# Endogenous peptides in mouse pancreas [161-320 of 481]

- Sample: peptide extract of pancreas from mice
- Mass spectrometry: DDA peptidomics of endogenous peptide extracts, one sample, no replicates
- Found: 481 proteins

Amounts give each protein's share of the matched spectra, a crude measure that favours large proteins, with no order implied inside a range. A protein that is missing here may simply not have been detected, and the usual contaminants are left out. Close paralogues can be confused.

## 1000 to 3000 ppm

| gene | protein name |
| --- | --- |
| Arfgap2 | ADP-ribosylation factor GTPase-activating protein 2 |
| Arpc3 | Actin-related protein 2/3 complex subunit 3 |
| Atp5f1a | ATP synthase F(1) complex subunit alpha, mitochondrial |
| Bcat2 | Branched-chain-amino-acid aminotransferase, mitochondrial |
| Cbs | Cystathionine beta-synthase |
| Cst3 | Cystatin-C |
| Cstb | Cystatin-B |
| Dbi | Acyl-CoA-binding protein |
| Dnajc3 | DnaJ homolog subfamily C member 3 |
| Dnajc5 | DnaJ homolog subfamily C member 5 |
| Gal | Galanin peptides |
| Hadh | Hydroxyacyl-coenzyme A dehydrogenase, mitochondrial |
| Hars1 | Histidine--tRNA ligase, cytoplasmic |
| Mtarc2 | Mitochondrial amidoxime reducing component 2 |
| Pdyn | Proenkephalin-B |
| Prss2 | Anionic trypsin-2 |
| Rpl18 | Large ribosomal subunit protein eL18 |
| Rps4x | Small ribosomal subunit protein eS4 |
| Rpsa | Small ribosomal subunit protein uS2 |
| Rtn3 | Reticulon-3 |
| Septin2 | Septin-2 |
| Tfg | TFG protein |
| Tuba1b | Tubulin alpha-1B chain |
| Uba52 | Ubiquitin-ribosomal protein eL40 fusion protein |
| Ucn3 | Urocortin-3 |
| Uqcr10 | Cytochrome b-c1 complex subunit 9 |
| Uqcrb | Cytochrome b-c1 complex subunit 7 |

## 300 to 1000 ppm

| symbol | description |
| --- | --- |
| Acat1 | Acetyl-CoA acetyltransferase, mitochondrial |
| Acly | ATP-citrate synthase |
| Ahnak | AHNAK nucleoprotein |
| Aldh1l2 | Mitochondrial 10-formyltetrahydrofolate dehydrogenase |
| Alyref | THO complex subunit 4 |
| Ampd2 | AMP deaminase 2 |
| Apoa2 | Apolipoprotein A-II |
| Appl2 | DCC-interacting protein 13-beta |
| Arpp19 | cAMP-regulated phosphoprotein 19 |
| Asns | Asparagine synthetase [glutamine-hydrolyzing] |
| Atox1 | Copper transport protein ATOX1 |
| Atp5mf | ATP synthase F(0) complex subunit f, mitochondrial |
| Cast | Calpastatin |
| Cav1 | Caveolin-1 |
| Cavin2 | Caveolae-associated protein 2 |
| Cdv3 | Protein CDV3 |
| Cldn3 | Claudin-3 |
| Cltb | Clathrin light chain B |
| Cltc | Clathrin heavy chain 1 |
| Cnpy3 | Protein canopy homolog 3 |
| Cox4i1 | Cytochrome c oxidase subunit 4 isoform 1, mitochondrial |
| Cox6b1 | Cytochrome c oxidase subunit 6B1 |
| Cox7b | Cytochrome c oxidase subunit 7B, mitochondrial |
| Cox8a | Cytochrome c oxidase subunit 8A, mitochondrial |
| Crip1 | Cysteine-rich protein 1 |
| Crip2 | Cysteine-rich protein 2 |
| D8Ertd738e | Leydig cell tumor 10 kDa protein homolog |
| Dbt | Lipoamide acyltransferase component of branched-chain alpha-keto acid dehydrogenase complex, mitochondrial |
| Dcxr | L-xylulose reductase |
| Ddx6 | Probable ATP-dependent RNA helicase DDX6 |
| Dhrs1 | Dehydrogenase/reductase SDR family member 1 |
| Dnpep | Aspartyl aminopeptidase |
| Eif3b | Eukaryotic translation initiation factor 3 subunit B |
| Eno1 | Alpha-enolase |
| Erp29 | Endoplasmic reticulum resident protein 29 |
| Fam114a2 | Protein FAM114A2 |
| Gamt | Guanidinoacetate N-methyltransferase |
| Gbf1 | Golgi-specific brefeldin A-resistance guanine nucleotide exchange factor 1 |
| Ggt1 | Glutathione hydrolase 1 proenzyme |
| Gmppb | Mannose-1-phosphate guanylyltransferase catalytic subunit beta |
| Gsta3 | Glutathione S-transferase A3 |
| Guk1 | Guanylate kinase |
| H1-3 | Histone H1.3 |
| H2ax | Histone H2AX |
| Hnrnpa1 | Heterogeneous nuclear ribonucleoprotein A1 |
| Hnrnpa2b1 | Heterogeneous nuclear ribonucleoproteins A2/B1 |
| Hsp90ab1 | Heat shock protein HSP 90-beta |
| Hspa8 | Heat shock cognate 71 kDa protein |
| Hspd1 | 60 kDa heat shock protein, mitochondrial |
| Idh2 | Isocitrate dehydrogenase [NADP], mitochondrial |
| Immt | MICOS complex subunit Mic60 |
| Jpt2 | Jupiter microtubule associated homolog 2 |
| Krt19 | Keratin, type I cytoskeletal 19 |
| Manf | Mesencephalic astrocyte-derived neurotrophic factor |
| Map4 | Microtubule-associated protein 4 |
| Mccc2 | Methylcrotonoyl-CoA carboxylase beta chain, mitochondrial |
| Mif | Macrophage migration inhibitory factor |
| Nap1l4 | Nucleosome assembly protein 1-like 4 |
| Ndrg1 | Protein NDRG1 |
| Ndufa12 | NADH dehydrogenase [ubiquinone] 1 alpha subcomplex subunit 12 |
| Ndufa4 | Cytochrome c oxidase subunit NDUFA4 |
| Ndufc1 | NADH dehydrogenase [ubiquinone] 1 subunit C1, mitochondrial |
| Ndufv3 | NADH dehydrogenase [ubiquinone] flavoprotein 3, mitochondrial |
| Nme2 | Nucleoside diphosphate kinase B |
| Nupr1 | Nuclear protein 1 |
| Pak2 | Serine/threonine-protein kinase PAK 2 |
| Pcbd1 | Pterin-4-alpha-carbinolamine dehydratase |
| Pdia4 | Protein disulfide-isomerase A4 |
| Pdia5 | Protein disulfide-isomerase A5 |
| Pgk1 | Phosphoglycerate kinase 1 |
| Phykpl | 5-phosphohydroxy-L-lysine phospho-lyase |
| Pm20d2 | Xaa-Arg dipeptidase |
| Polr2l | DNA-directed RNA polymerases I, II, and III subunit RPABC5 |
| Ppia | Peptidyl-prolyl cis-trans isomerase A |
| Ppib | Peptidyl-prolyl cis-trans isomerase B |
| Prdx4 | Peroxiredoxin-4 |
| Prr15l | Proline-rich protein 15-like protein |
| Psmd2 | 26S proteasome non-ATPase regulatory subunit 2 |
| Pter | N-acetyltaurine hydrolase |
| Ptma | Prothymosin alpha |
| Rack1 | Small ribosomal subunit protein RACK1 |
| Rap1gap2 | Rap1 GTPase-activating protein 2 |
| Rbm47 | RNA-binding protein 47 |
| Rell1 | RELT-like protein 1 |
| Rer1 | Protein RER1 |
| Rnase1 | Ribonuclease pancreatic |
| Rpl18a | Large ribosomal subunit protein eL20 |
| Rpl19 | Large ribosomal subunit protein eL19 |
| Rpl21 | Large ribosomal subunit protein eL21 |
| Rpl23 | Large ribosomal subunit protein uL14 |
| Rpl32 | Large ribosomal subunit protein eL32 |
| Rpl36 | Large ribosomal subunit protein eL36 |
| Rpl37a | Large ribosomal subunit protein eL43 |
| Rpl5 | Large ribosomal subunit protein uL18 |
| Rpl7a | Large ribosomal subunit protein eL8 |
| Rpl8 | Large ribosomal subunit protein uL2 |
| Rpn2 | Dolichyl-diphosphooligosaccharide--protein glycosyltransferase subunit 2 |
| Rps16 | Small ribosomal subunit protein uS9 |
| Rps21 | Small ribosomal subunit protein eS21 |
| Rps25 | Small ribosomal subunit protein eS25 |
| Rps27a | Ubiquitin-ribosomal protein eS31 fusion protein |
| Rps7 | Small ribosomal subunit protein eS7 |
| Sardh | Sarcosine dehydrogenase, mitochondrial |
| Sars1 | Serine--tRNA ligase, cytoplasmic |
| Serp1 | Stress-associated endoplasmic reticulum protein 1 |
| Slc38a3 | Sodium-coupled neutral amino acid transporter 3 |
| Slc3a2 | Amino acid transporter heavy chain SLC3A2 |
| Smdt1 | Essential MCU regulator, mitochondrial |
| Snrpd2 | Small nuclear ribonucleoprotein Sm D2 |
| Snu13 | NHP2-like protein 1 |
| Spcs3 | Signal peptidase complex subunit 3 |
| Srp9 | Signal recognition particle 9 kDa protein |
| Stt3b | Dolichyl-diphosphooligosaccharide--protein glycosyltransferase subunit STT3B |
| Sycn | Syncollin |
| Syngr2 | Synaptogyrin-2 |
| Tbl2 | Transducin beta-like protein 2 |
| Tma7 | Translation machinery-associated protein 7 |
| Tmed3 | Transmembrane emp24 domain-containing protein 3 |
| Tmem263 | Transmembrane protein 263 |
| Tmsb10 | Thymosin beta-10 |
| Tomm5 | Mitochondrial import receptor subunit TOM5 homolog |
| Tpi1 | Triosephosphate isomerase |
| Tram1 | Translocating chain-associated membrane protein 1 |
| Uba5 | Ubiquitin-like modifier-activating enzyme 5 |
| Ube2f | NEDD8-conjugating enzyme UBE2F |
| Ufm1 | Ubiquitin-fold modifier 1 |
| Uqcr11 | Cytochrome b-c1 complex subunit 10 |
| Vamp8 | Vesicle-associated membrane protein 8 |
| Vars1 | Valine--tRNA ligase |
| Vat1 | Synaptic vesicle membrane protein VAT-1 homolog |
| Vdac3 | Non-selective voltage-gated ion channel VDAC3 |
| Vip | VIP peptides |
| Yipf6 | Protein YIPF6 |